## acp-5, ACid Phosphatase family, Caenorhabditis elegans

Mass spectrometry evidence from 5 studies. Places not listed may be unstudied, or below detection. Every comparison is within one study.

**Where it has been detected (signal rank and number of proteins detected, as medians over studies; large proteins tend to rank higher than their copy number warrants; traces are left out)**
  intestine	rank 1100 of 1800 (1 study)
  young adult	rank 1900 of 4900 (1 study)

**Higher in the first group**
  day 15 vs day 1 of adulthood, wild type [whole adult C. elegans worms]: 3.6-fold (n=4)
  adult day 12 vs adult day 2, both control RNAi [whole adult Caenorhabditis elegans worms fed E. coli HT115]: 3.6-fold (n=5)

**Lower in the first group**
  L3 larvae (exiting dauer) vs dauer larvae [whole daf-2(e1370) mutant Caenorhabditis elegans larvae]: quantified only in dauer (n=3)

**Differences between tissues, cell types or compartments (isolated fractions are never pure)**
  gonad vs intestine, tissue pooled from five worms [Caenorhabditis elegans]: quantified only in intestine, 5 worms (n=4)
  gonad vs intestine [Caenorhabditis elegans]: quantified only in intestine (n=3)